Proteome of cerebral arteries from 30-week-old spontaneously hypertensive rats (rows 1–520 of 5728)

Whole cerebral arteries were taken from spontaneously hypertensive rats at 30 weeks of age, when the animals have lived with untreated high blood pressure from early adulthood. This inbred strain develops hypertension spontaneously and is a standard model for studying how chronic high blood pressure affects the vessels that supply the brain.

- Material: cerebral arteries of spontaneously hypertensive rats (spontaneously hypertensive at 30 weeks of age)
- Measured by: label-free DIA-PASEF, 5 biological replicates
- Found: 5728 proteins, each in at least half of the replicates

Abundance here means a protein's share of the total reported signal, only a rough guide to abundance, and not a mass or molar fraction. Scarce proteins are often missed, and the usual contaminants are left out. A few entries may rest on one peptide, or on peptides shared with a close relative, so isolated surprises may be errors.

gene,protein,abundance (%)
Tagln,Transgelin,1.7
Vim,Vimentin,1.2
Ppia,Peptidyl-prolyl cis-trans isomerase A,1.2
Tpm1,Tropomyosin alpha-1 chain,1.1
Atp5f1b,"ATP synthase F(1) complex catalytic subunit beta, mitochondrial",0.92
Csrp1,Cysteine and glycine-rich protein 1,0.87
Crip1,Cysteine-rich protein 1,0.87
Flna,,0.82
Actn4,Alpha-actinin-4,0.8
Atp5f1a,"ATP synthase F(1) complex subunit alpha, mitochondrial",0.73
Ckb,Creatine kinase B-type,0.69
Actn1,Alpha-actinin-1,0.69
Anxa5,Annexin A5,0.56
Myh11,Myosin-11,0.5
Myl9,Myosin regulatory light polypeptide 9,0.49
Sorbs2,Sorbin and SH3 domain-containing protein 2,0.48
Cox4i1,"Cytochrome c oxidase subunit 4 isoform 1, mitochondrial",0.45
Lgals1,Galectin-1,0.45
Slc25a4,ADP/ATP translocase 1,0.39
Pdia3,Protein disulfide-isomerase A3,0.37
Mfge8,Lactadherin,0.36
Tagln2,Transgelin-2,0.36
Ahnak,,0.35
Aldoa,Fructose-bisphosphate aldolase A,0.35
Sod1,Superoxide dismutase [Cu-Zn],0.35
Sod2,"Superoxide dismutase [Mn], mitochondrial",0.35
Lmna,Prelamin-A/C,0.35
Cdc42,Cell division control protein 42 homolog,0.34
Mylk,,0.33
Idh2,"Isocitrate dehydrogenase [NADP], mitochondrial",0.33
Cnn1,Calponin-1,0.31
Ywhaz,14-3-3 protein zeta/delta,0.3
Mpz,Myelin protein P0,0.28
Des,Desmin,0.28
Cavin1,Caveolae-associated protein 1,0.27
Pfn1,Profilin-1,0.27
Glud1,"Glutamate dehydrogenase 1, mitochondrial",0.27
Aco2,"Aconitate hydratase, mitochondrial",0.26
Gsn,Gelsolin,0.26
Fmod,Fibromodulin,0.25
Itgb1,Integrin beta-1,0.24
Anxa2,Annexin A2,0.23
Coch,,0.23
Mdh1,"Malate dehydrogenase, cytoplasmic",0.23
Vcl,Vinculin,0.23
Tpm2,Tropomyosin beta chain,0.22
Anxa6,Annexin A6,0.22
P4hb,Protein disulfide-isomerase,0.22
Acadl,"Long-chain specific acyl-CoA dehydrogenase, mitochondrial",0.21
Wdr1,WD repeat-containing protein 1,0.2
Etfb,Electron transfer flavoprotein subunit beta,0.2
Cd9,CD9 antigen,0.19
Cs,"Citrate synthase, mitochondrial",0.19
Dync1h1,Cytoplasmic dynein 1 heavy chain 1,0.19
Pgm5,Phosphoglucomutase-like protein 5,0.19
Atp1a2,Sodium/potassium-transporting ATPase subunit alpha-2,0.19
Calu,Calumenin,0.19
Epb42,,0.18
Mdh2,"Malate dehydrogenase, mitochondrial",0.18
Fhl1,Four and a half LIM domains protein 1,0.18
Pdlim7,PDZ and LIM domain protein 7,0.18
Dpysl3,Dihydropyrimidinase-related protein 3,0.18
Palld,Palladin,0.18
Hsp90ab1,Heat shock protein HSP 90-beta,0.18
Oat,"Ornithine aminotransferase, mitochondrial",0.18
Nnt,,0.17
Cyc1,,0.17
Cox7a2,"Cytochrome c oxidase subunit 7A2, mitochondrial",0.17
Arl6ip5,PRA1 family protein 3,0.17
Ehd2,EH domain-containing protein 2,0.17
Ppp1r14a,Protein phosphatase 1 regulatory subunit 14A,0.17
Canx,Calnexin,0.16
Sptan1,"Spectrin alpha chain, non-erythrocytic 1",0.16
Hsp90b1,Endoplasmin,0.16
Gpx1,Glutathione peroxidase 1,0.16
Cd81,CD81 antigen,0.16
Synpo2,Synaptopodin-2,0.16
Eci1,"Enoyl-CoA delta isomerase 1, mitochondrial",0.15
Ppib,Peptidyl-prolyl cis-trans isomerase B,0.15
S100a10,Protein S100-A10,0.15
Pygb,"Glycogen phosphorylase, brain form",0.15
Hbb,Hemoglobin subunit beta-1,0.15
Col18a1,,0.15
Gng12,,0.15
Bgn,Biglycan,0.15
Anxa4,Annexin A4,0.14
Prelp,Prolargin,0.14
Gpi,Glucose-6-phosphate isomerase,0.14
Cfl1,Cofilin-1,0.14
Tln1,,0.14
Vdac1,Non-selective voltage-gated ion channel VDAC1,0.14
Pdlim3,PDZ and LIM domain protein 3,0.14
Crip2,Cysteine-rich protein 2,0.14
Sgcd,,0.14
Ywhae,14-3-3 protein epsilon,0.13
Cyb5a,Cytochrome b5,0.13
Arhgdia,Rho GDP-dissociation inhibitor 1,0.13
Actr2,Actin-related protein 2,0.13
Fermt2,,0.13
Vapa,Vesicle-associated membrane protein-associated protein A,0.13
Ilk,Scaffold protein ILK,0.13
Dpysl2,Dihydropyrimidinase-related protein 2,0.13
Hspa5,Endoplasmic reticulum chaperone BiP,0.13
Atp5mf,"ATP synthase F(0) complex subunit f, mitochondrial",0.13
Ndufa2,,0.13
Cisd1,CDGSH iron-sulfur domain-containing protein 1,0.13
Igfbp7,,0.13
Pdlim5,PDZ and LIM domain protein 5,0.13
Fblim1,,0.12
Cald1,Non-muscle caldesmon,0.12
Aldh6a1,"Methylmalonate-semialdehyde/malonate-semialdehyde dehydrogenase [acylating], mitochondrial",0.12
Cltc,Clathrin heavy chain 1,0.11
Eef1g,Elongation factor 1-gamma,0.11
Prdx3,"Thioredoxin-dependent peroxide reductase, mitochondrial",0.11
Pgrmc1,Membrane-associated progesterone receptor component 1,0.11
Zyx,,0.11
Tmed9,Transmembrane emp24 domain-containing protein 9,0.11
Mbp,Myelin basic protein,0.11
Suclg1,"Succinate--CoA ligase [ADP/GDP-forming] subunit alpha, mitochondrial",0.11
Ndufc2,,0.11
Tchh,,0.11
Ehd1,EH domain-containing protein 1,0.11
Cavin3,Caveolae-associated protein 3,0.11
Ctsd,Cathepsin D,0.11
Hspb1,Heat shock protein beta-1,0.11
Oxct1,"Succinyl-CoA:3-ketoacid coenzyme A transferase 1, mitochondrial",0.11
Sec11a,Signal peptidase complex catalytic subunit SEC11A,0.11
Ppp2r1a,,0.11
Aprt,Adenine phosphoribosyltransferase,0.11
Ndufv1,,0.11
Acbd3,Golgi resident protein GCP60,0.1
Tcp1,T-complex protein 1 subunit alpha,0.1
Susd2,,0.1
Dstn,Destrin,0.1
Rap1a,Ras-related protein Rap-1A,0.1
Ndufa4,,0.1
Cox5b,"Cytochrome c oxidase subunit 5B, mitochondrial",0.1
Tkt,Transketolase,0.1
Cyb5r3,NADH-cytochrome b5 reductase 3,0.1
Uqcrc1,"Cytochrome b-c1 complex subunit 1, mitochondrial",0.1
Hnrnpu,Heterogeneous nuclear ribonucleoprotein U,0.099
Iqgap1,,0.099
Gfap,Glial fibrillary acidic protein,0.099
Pcca,"Propionyl-CoA carboxylase alpha chain, mitochondrial",0.098
Anxa1,Annexin A1,0.097
ENSRNOG00000062500,,0.097
Hspa9,"Stress-70 protein, mitochondrial",0.097
Cryab,Alpha-crystallin B chain,0.097
Gdi1,Rab GDP dissociation inhibitor alpha,0.096
Tpm4,Tropomyosin alpha-4 chain,0.096
Hadh,"Hydroxyacyl-coenzyme A dehydrogenase, mitochondrial",0.095
Slc3a2,Amino acid transporter heavy chain SLC3A2,0.095
Idh3a,"Isocitrate dehydrogenase [NAD] subunit alpha, mitochondrial",0.095
Ptgis,Prostacyclin synthase,0.095
Pgk1,Phosphoglycerate kinase 1,0.095
S100a4,Protein S100-A4,0.094
Atp1b1,Sodium/potassium-transporting ATPase subunit beta-1,0.094
Hsp90aa1,Heat shock protein HSP 90-alpha,0.094
Gas7,Growth arrest-specific protein 7,0.094
Abat,"4-aminobutyrate aminotransferase, mitochondrial",0.093
Csrp2,Cysteine and glycine-rich protein 2,0.093
Pdlim1,PDZ and LIM domain protein 1,0.093
Mcam,Cell surface glycoprotein MUC18,0.092
Rac1,Ras-related C3 botulinum toxin substrate 1,0.092
Tecr,Very-long-chain enoyl-CoA reductase,0.091
Arpc3,,0.091
Ctsb,Cathepsin B,0.091
Maob,Amine oxidase [flavin-containing] B,0.09
Nme2,Nucleoside diphosphate kinase B,0.089
Cox6c2,Cytochrome c oxidase subunit 6C-2,0.089
Pgam1,Phosphoglycerate mutase 1,0.089
Rpl3,Large ribosomal subunit protein uL3,0.089
Echs1,"Enoyl-CoA hydratase, mitochondrial",0.089
Msn,Moesin,0.089
Cox6a1,"Cytochrome c oxidase subunit 6A1, mitochondrial",0.088
H4c16,,0.088
Pccb,"Propionyl-CoA carboxylase beta chain, mitochondrial",0.088
Cd48,CD48 antigen,0.087
Tgfb1i1,Transforming growth factor beta-1-induced transcript 1 protein,0.087
Calr,Calreticulin,0.087
Rsu1,,0.086
Ndufs3,,0.086
Gatd3a,,0.085
Bcam,Basal cell adhesion molecule,0.085
Ldhb,L-lactate dehydrogenase B chain,0.085
Ndufs1,"NADH-ubiquinone oxidoreductase 75 kDa subunit, mitochondrial",0.084
Slc25a11,Mitochondrial 2-oxoglutarate/malate carrier protein,0.084
Hspg2,,0.084
Maco1,Macoilin,0.083
Mpst,3-mercaptopyruvate sulfurtransferase,0.083
Gcn1,,0.082
Gstp1,Glutathione S-transferase P,0.082
Dag1,,0.081
Nid1,Nidogen-1,0.081
Rnh1,Ribonuclease inhibitor,0.081
Ak4,"Adenylate kinase 4, mitochondrial",0.081
Atp4a,Potassium-transporting ATPase alpha chain 1,0.08
Fbln5,Fibulin-5,0.08
Maoa,Amine oxidase [flavin-containing] A,0.079
Atp2a2,Sarcoplasmic/endoplasmic reticulum calcium ATPase 2,0.079
Aldh9a1,4-trimethylaminobutyraldehyde dehydrogenase,0.079
Atp1a1,Sodium/potassium-transporting ATPase subunit alpha-1,0.079
Uqcrc2,"Cytochrome b-c1 complex subunit 2, mitochondrial",0.078
Uqcrh,"Cytochrome b-c1 complex subunit 6, mitochondrial",0.078
Esyt1,Extended synaptotagmin-1,0.078
Septin7,Septin-7,0.077
Entpd1,Ectonucleoside triphosphate diphosphohydrolase 1,0.077
Hnrnpa2b1,Heterogeneous nuclear ribonucleoproteins A2/B1,0.077
Mtco2,,0.077
Prkcsh,,0.077
S100a6,Protein S100-A6,0.076
Pkm,Pyruvate kinase PKM,0.076
Coro1c,,0.076
Sgcb,,0.076
Tubb5,Tubulin beta-5 chain,0.076
Tp53i11,Tumor protein p53-inducible protein 11,0.076
Spcs2,,0.076
Sparc,SPARC,0.076
Prkar1a,cAMP-dependent protein kinase type I-alpha regulatory subunit,0.075
Rtn3,Reticulon-3,0.075
Atp1b3,Sodium/potassium-transporting ATPase subunit beta-3,0.075
Atp1b2,Sodium/potassium-transporting ATPase subunit beta-2,0.075
Lmnb1,Lamin-B1,0.075
Itga7,Integrin alpha-7,0.074
Pdcd6,Programmed cell death protein 6,0.074
Actr3,Actin-related protein 3,0.074
Uqcrq,Cytochrome b-c1 complex subunit 8,0.073
Park7,Parkinson disease protein 7 homolog,0.073
Uqcrfs1,"Cytochrome b-c1 complex subunit Rieske, mitochondrial",0.073
Tmx3,,0.073
Ogdh,2-oxoglutarate dehydrogenase complex component E1,0.073
Prdx5,"Peroxiredoxin-5, mitochondrial",0.073
Atp5po,"ATP synthase peripheral stalk subunit OSCP, mitochondrial",0.073
Cnn3,Calponin-3,0.073
Vdac2,Non-selective voltage-gated ion channel VDAC2,0.072
Slc25a1,"Tricarboxylate transport protein, mitochondrial",0.072
Plec,Plectin,0.072
Psph,Phosphoserine phosphatase,0.072
Lamb2,Laminin subunit beta-2,0.072
Rbm3,RNA-binding protein 3,0.072
Ehd4,,0.072
Ptbp1,Polypyrimidine tract-binding protein 1,0.071
Glul,Glutamine synthetase,0.071
Pck2,,0.071
Hsd17b10,3-hydroxyacyl-CoA dehydrogenase type-2,0.071
Cpq,Carboxypeptidase Q,0.071
Atp5pf,"ATP synthase peripheral stalk subunit F6, mitochondrial",0.07
Ncam1,Neural cell adhesion molecule 1,0.07
Ndufb3,,0.07
Eef2,Elongation factor 2,0.069
Ephx1,Epoxide hydrolase 1,0.069
Psme1,Proteasome activator complex subunit 1,0.069
Anxa3,Annexin A3,0.069
Rps5,Small ribosomal subunit protein uS7,0.069
Clic4,Chloride intracellular channel protein 4,0.068
Rap1b,Ras-related protein Rap-1b,0.068
Mesd,LRP chaperone MESD,0.068
Cnp,"2',3'-cyclic-nucleotide 3'-phosphodiesterase",0.068
Hnrnpm,Heterogeneous nuclear ribonucleoprotein M,0.068
Prkg1,,0.067
Lims1,,0.067
Rpn1,Dolichyl-diphosphooligosaccharide--protein glycosyltransferase subunit 1,0.067
Atp5pb,"ATP synthase peripheral stalk subunit b, mitochondrial",0.067
Prdx4,Peroxiredoxin-4,0.067
Lasp1,LIM and SH3 domain protein 1,0.067
Sfxn3,Sideroflexin-3,0.067
Psme2,Proteasome activator complex subunit 2,0.066
Serpinh1,Serpin H1,0.066
Ssr4,Translocon-associated protein subunit delta,0.066
Acsf2,"Medium-chain acyl-CoA ligase ACSF2, mitochondrial",0.066
Lrrc59,Leucine-rich repeat-containing protein 59,0.066
Rab2a,Ras-related protein Rab-2A,0.065
Tmed10,Transmembrane emp24 domain-containing protein 10,0.065
Tpi1,Triosephosphate isomerase,0.065
Flnb,,0.065
Pdhb,"Pyruvate dehydrogenase E1 component subunit beta, mitochondrial",0.065
Alb,Albumin,0.065
Nherf2,Na(+)/H(+) exchange regulatory cofactor NHE-RF2,0.065
Trap1,"Heat shock protein 75 kDa, mitochondrial",0.064
Got2,"Aspartate aminotransferase, mitochondrial",0.064
Rab7a,Ras-related protein Rab-7a,0.064
Pin4,,0.064
Arpc4,,0.064
Tpm3,Tropomyosin alpha-3 chain,0.063
Idh3g,"Isocitrate dehydrogenase [NAD] subunit gamma 1, mitochondrial",0.063
Ndufs2,"NADH dehydrogenase [ubiquinone] iron-sulfur protein 2, mitochondrial",0.063
Acaa2,"3-ketoacyl-CoA thiolase, mitochondrial",0.063
Tns1,,0.063
Cap1,Adenylyl cyclase-associated protein 1,0.063
Ptges3,Prostaglandin E synthase 3,0.062
Phb2,Prohibitin-2,0.062
Itga1,Integrin alpha-1,0.062
Capn2,Calpain-2 catalytic subunit,0.062
Arpc2,Actin-related protein 2/3 complex subunit 2,0.062
Slc25a20,Mitochondrial carnitine/acylcarnitine carrier protein,0.062
Fn1,Fibronectin,0.062
Lpp,Lipoma-preferred partner homolog,0.061
Txndc5,,0.061
Slmap,Sarcolemmal membrane-associated protein,0.06
Cspg4,Chondroitin sulfate proteoglycan 4,0.06
Sdha,"Succinate dehydrogenase [ubiquinone] flavoprotein subunit, mitochondrial",0.06
Col6a3,,0.06
Anxa7,,0.059
Stip1,Stress-induced-phosphoprotein 1,0.059
Mt-atp8,ATP synthase F(0) complex subunit 8,0.059
Aspn,,0.059
Ddost,Dolichyl-diphosphooligosaccharide--protein glycosyltransferase 48 kDa subunit,0.059
Bcat2,"Branched-chain-amino-acid aminotransferase, mitochondrial",0.059
Pacsin2,Protein kinase C and casein kinase substrate in neurons 2 protein,0.059
Smtn,,0.058
Ndufa6,,0.058
Rhoa,Transforming protein RhoA,0.058
Cp,Ceruloplasmin,0.058
Selenbp1,Methanethiol oxidase,0.058
Inf2,,0.057
Immt,MICOS complex subunit Mic60,0.057
Vapb,Vesicle-associated membrane protein-associated protein B,0.057
Eno2,Gamma-enolase,0.057
Eif4a1,,0.057
Acat1,"Acetyl-CoA acetyltransferase, mitochondrial",0.057
Mapre2,Microtubule-associated protein RP/EB family member 2,0.057
Idh1,Isocitrate dehydrogenase [NADP] cytoplasmic,0.057
Gda,Guanine deaminase,0.057
Dhtkd1,2-oxoadipate dehydrogenase complex component E1,0.057
Kank2,KN motif and ankyrin repeat domain-containing protein 2,0.057
Vcp,Transitional endoplasmic reticulum ATPase,0.057
Gnai2,Guanine nucleotide-binding protein G(i) subunit alpha-2,0.056
Ndufb7,,0.056
Pdia6,Protein disulfide-isomerase A6,0.056
Sptbn1,,0.056
Rps28,Small ribosomal subunit protein eS28,0.056
Tmed7,Transmembrane emp24 domain-containing protein 7,0.056
Hspa4,Heat shock 70 kDa protein 4,0.056
Cct8,,0.056
Capzb,F-actin-capping protein subunit beta,0.056
Aldh3a2,Aldehyde dehydrogenase family 3 member A2,0.056
Hdlbp,Vigilin,0.055
Rtn4,Reticulon-4,0.055
Itga5,,0.055
Sdhb,"Succinate dehydrogenase [ubiquinone] iron-sulfur subunit, mitochondrial",0.055
Lrp1,Prolow-density lipoprotein receptor-related protein 1,0.055
Sncg,Gamma-synuclein,0.055
Pdia4,Protein disulfide-isomerase A4,0.055
Nedd4,E3 ubiquitin-protein ligase NEDD4,0.055
Uggt1,UDP-glucose:glycoprotein glucosyltransferase 1,0.055
Ldha,L-lactate dehydrogenase A chain,0.055
Lman2,,0.055
Grk2,Beta-adrenergic receptor kinase 1,0.055
Lgals3,Galectin-3,0.054
Rras,Ras-related protein R-Ras,0.054
Aldh7a1,Alpha-aminoadipic semialdehyde dehydrogenase,0.054
Col4a3,,0.054
Gnas,,0.053
Pafah1b1,Platelet-activating factor acetylhydrolase IB subunit alpha,0.053
Dbnl,Drebrin-like protein,0.053
Dcn,Decorin,0.053
Aldh1a1,Aldehyde dehydrogenase 1A1,0.053
Cct5,T-complex protein 1 subunit epsilon,0.053
Get3,ATPase Get3,0.053
Atl3,Atlastin-3,0.053
Hk1,Hexokinase-1,0.052
Synm,,0.052
Adh5,Alcohol dehydrogenase class-3,0.052
Got1,"Aspartate aminotransferase, cytoplasmic",0.052
Ldb3,,0.052
Gdi2,Rab GDP dissociation inhibitor beta,0.051
Mtch2,,0.051
Ndufb10,,0.051
Fkbp3,,0.051
Cox4i2,"Cytochrome c oxidase subunit 4 isoform 2, mitochondrial",0.051
Rack1,Small ribosomal subunit protein RACK1,0.051
Me2,,0.051
Tufm,"Elongation factor Tu, mitochondrial",0.051
Etfa,"Electron transfer flavoprotein subunit alpha, mitochondrial",0.05
Ada,Adenosine deaminase,0.05
Psma6,Proteasome subunit alpha type-6,0.05
Ganab,,0.05
Cdh13,,0.05
Fahd1,"Oxaloacetate tautomerase FAHD1, mitochondrial",0.05
Nucb1,Nucleobindin-1,0.05
Sacm1l,Phosphatidylinositol-3-phosphatase SAC1,0.05
Atp5pd,"ATP synthase peripheral stalk subunit d, mitochondrial",0.05
Mapk1,Mitogen-activated protein kinase 1,0.05
Psma1,Proteasome subunit alpha type-1,0.049
G6pdx,Glucose-6-phosphate 1-dehydrogenase,0.049
Glo1,Lactoylglutathione lyase,0.049
Ehd3,EH domain-containing protein 3,0.049
Ppp1r12c,,0.049
Cat,Catalase,0.049
Ivd,"Isovaleryl-CoA dehydrogenase, mitochondrial",0.049
Etfdh,"Electron transfer flavoprotein-ubiquinone oxidoreductase, mitochondrial",0.049
Acadvl,"Very long-chain specific acyl-CoA dehydrogenase, mitochondrial",0.049
Alcam,CD166 antigen,0.048
Ube2n,Ubiquitin-conjugating enzyme E2 N,0.048
Dars1,"Aspartate--tRNA ligase, cytoplasmic",0.048
Lap3,Cytosol aminopeptidase,0.048
Ak3,"GTP:AMP phosphotransferase AK3, mitochondrial",0.048
Sec23a,,0.048
Vdac3,Non-selective voltage-gated ion channel VDAC3,0.048
Ak1,Adenylate kinase isoenzyme 1,0.048
Slc25a12,"Electrogenic aspartate/glutamate antiporter SLC25A12, mitochondrial",0.048
Flot2,Flotillin-2,0.048
Tmed4,,0.048
Anxa11,,0.048
Psmd11,26S proteasome non-ATPase regulatory subunit 11,0.047
Opa1,"Dynamin-like GTPase OPA1, mitochondrial",0.047
Myadm,Myeloid-associated differentiation marker,0.047
Sf3b3,,0.047
Fasn,Fatty acid synthase,0.047
Dtna,,0.047
Lmod1,Leiomodin-1,0.047
Sfxn1,Sideroflexin-1,0.047
Tep1,Telomerase protein component 1,0.047
Gstk1,Glutathione S-transferase kappa 1,0.047
Ywhaq,14-3-3 protein theta,0.046
Atp5me,"ATP synthase F(0) complex subunit e, mitochondrial",0.046
Septin11,Septin-11,0.046
Rcn1,,0.046
Dld,"Dihydrolipoyl dehydrogenase, mitochondrial",0.046
Dnpep,,0.046
Nit1,Deaminated glutathione amidase,0.046
Acot9,,0.046
Utrn,Utrophin,0.046
Camk2g,Calcium/calmodulin-dependent protein kinase type II subunit gamma,0.046
Ndufa8,,0.046
ENSRNOG00000068086,,0.046
Qki,KH domain-containing RNA-binding protein QKI,0.046
Hadha,"Trifunctional enzyme subunit alpha, mitochondrial",0.045
LOC687679,,0.045
Endod1,,0.045
Micos13,,0.045
Agpat5,,0.045
Fga,Fibrinogen alpha chain,0.045
Tmpo,"Lamina-associated polypeptide 2, isoform beta",0.045
Arhgef7,Rho guanine nucleotide exchange factor 7,0.045
Capg,Macrophage-capping protein,0.045
Trim47,,0.045
Prdx6,Peroxiredoxin-6,0.045
Atp5f1d,"ATP synthase F(1) complex subunit delta, mitochondrial",0.045
Vat1,Synaptic vesicle membrane protein VAT-1 homolog,0.044
Cav1,Caveolin-1,0.044
Prdx2,Peroxiredoxin-2,0.044
Ndufb1,NADH dehydrogenase [ubiquinone] 1 beta subcomplex subunit 1,0.044
Bcap31,,0.044
Slc2a1,"Solute carrier family 2, facilitated glucose transporter member 1",0.044
Vwf,von Willebrand factor,0.044
Ndufb9,,0.044
Pebp1,Phosphatidylethanolamine-binding protein 1,0.044
Flot1,Flotillin-1,0.044
Hadhb,"Trifunctional enzyme subunit beta, mitochondrial",0.044
Sqor,,0.044
Pygm,"Glycogen phosphorylase, muscle form",0.044
Glb1,,0.044
Parva,Alpha-parvin,0.043
Prkacb,cAMP-dependent protein kinase catalytic subunit beta,0.043
Filip1l,,0.043
Hibadh,"3-hydroxyisobutyrate dehydrogenase, mitochondrial",0.043
Hprt1,Hypoxanthine-guanine phosphoribosyltransferase,0.043
Bcas2,,0.043
Ckap4,,0.043
Col12a1,Collagen alpha-1(XII) chain,0.043
Stt3a,,0.043
Srsf7,,0.043
Dlg1,Disks large homolog 1,0.043
Thbd,,0.042
Psma3,Proteasome subunit alpha type-3,0.042
Nexn,Nexilin,0.042
Akr1a1,Aldo-keto reductase family 1 member A1,0.042
Ddt,D-dopachrome decarboxylase,0.042
Tjp1,Tight junction protein ZO-1,0.042
Lamp2,Lysosome-associated membrane glycoprotein 2,0.042
Plp1,Myelin proteolipid protein,0.042
Cct2,T-complex protein 1 subunit beta,0.042
Add1,Alpha-adducin,0.042
Pls3,Plastin-3,0.042
Lman1,Protein ERGIC-53,0.042
Vps29,Vacuolar protein sorting-associated protein 29,0.042
Ndufb6,,0.042
Lta4h,Leukotriene A-4 hydrolase,0.042
Snx6,,0.042
Hspd1,"60 kDa heat shock protein, mitochondrial",0.042
Hnrnpa0,,0.042
Scpep1,Retinoid-inducible serine carboxypeptidase,0.041
Hbb-b2,,0.041
Anp32b,Acidic leucine-rich nuclear phosphoprotein 32 family member B,0.041
Gyg1,Glycogenin-1,0.041
Rpn2,Dolichyl-diphosphooligosaccharide--protein glycosyltransferase subunit 2,0.041
Ndufb5,,0.041
Snrnp200,U5 small nuclear ribonucleoprotein 200 kDa helicase,0.041
Adgrf5,Adhesion G protein-coupled receptor F5,0.04
Lims2,,0.04
Ywhag,14-3-3 protein gamma,0.04
Esd,S-formylglutathione hydrolase,0.04
Cpt1a,"Carnitine O-palmitoyltransferase 1, liver isoform",0.04
Cd44,CD44 antigen,0.04
Tmem109,Voltage-gated monoatomic cation channel TMEM109,0.04
Ptpn11,Tyrosine-protein phosphatase non-receptor type 11,0.04
Lsamp,Limbic system-associated membrane protein,0.04
Bphl,,0.04
Ube2l3,,0.04
Itgav,,0.04
B2m,Beta-2-microglobulin,0.04
Hyou1,Hypoxia up-regulated protein 1,0.04
Enpep,Glutamyl aminopeptidase,0.04
Itga8,,0.04
Psmb1,Proteasome subunit beta type-1,0.039
Prkcd,Protein kinase C delta type,0.039
Mvp,Major vault protein,0.039
Pgd,"6-phosphogluconate dehydrogenase, decarboxylating",0.039
Atad1,Outer mitochondrial transmembrane helix translocase,0.039
Hdgf,Hepatoma-derived growth factor,0.039
Cpne3,,0.039
Irag1,,0.039
Kcnj13,Inward rectifier potassium channel 13,0.039
Nherf1,Na(+)/H(+) exchange regulatory cofactor NHE-RF1,0.039
Rab5b,,0.039
Niban2,Protein Niban 2,0.039
Dnm1l,Dynamin-1-like protein,0.039
Hip1,,0.039
Pbxip1,Pre-B-cell leukemia transcription factor-interacting protein 1,0.039

The most abundant proteins are those of contractile smooth muscle and its cytoskeleton (transgelin, tropomyosin, filamin, alpha-actinins, myosin-11, calponin-1, desmin), along with mitochondrial ATP synthase subunits. Myelin protein P0 points to perivascular nerves carried along with the dissected vessels.